## Deoxypentitol

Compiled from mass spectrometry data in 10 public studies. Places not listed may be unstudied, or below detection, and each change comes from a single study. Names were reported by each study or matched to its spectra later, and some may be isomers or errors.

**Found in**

  cerebrospinal fluid (Homo sapiens): 2 studies
  blood serum (Mus musculus): 2 studies
  breast milk (Homo sapiens): 1 study
  feces (Homo sapiens with microbial community): 1 study
  urine (Homo sapiens): 1 study
  blood plasma (Homo sapiens): 1 study
  cecal contents (Mus musculus with Clostridium sporogenes): 1 study
  feces (Mus musculus with Clostridium sporogenes): 1 study
  urine (Mus musculus): 1 study
  liver (Mus musculus): 1 study
  seed (Vigna unguiculata): 1 study

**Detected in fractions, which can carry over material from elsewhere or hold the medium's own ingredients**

  cultured cells, culture medium (Escherichia coli): 1 study

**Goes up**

  soaked 5 h vs control (unsoaked) seeds, in seeds of cowpea (Vigna unguiculata): 56000× (n=3)
  germinated 24 h (30 °C, 6 h light, 110% water) vs soaked 5 h, in seeds of cowpea (Vigna unguiculata): 9.1× (n=3)

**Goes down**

  35 °C vs 25 °C germination, both dark and 80% water, in seeds of cowpea (Vigna unguiculata): 5× (n=3)
  35 °C vs 25 °C germination, both 12 h light and 140% water, in seeds of cowpea (Vigna unguiculata): 2.8× (n=3)